== LOC103640907 – Alanine--tRNA ligase, Zea mays ==

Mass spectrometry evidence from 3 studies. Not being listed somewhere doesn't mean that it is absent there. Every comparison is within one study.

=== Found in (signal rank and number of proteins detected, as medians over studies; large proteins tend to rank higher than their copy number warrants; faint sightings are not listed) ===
- root	#230 of 1000 (2 studies, 190 to 260)
- leaf	#430 of 1500 (1 study)
- root (Zea mays with Herbaspirillum seropedicae)	#510 of 1000 (1 study)

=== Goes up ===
- leaves of popcorn maize seedlings of the osmotic-sensitive inbred line 1877-3 | PEG osmotic stress vs control in sensitive line | 1.6-fold (n=3)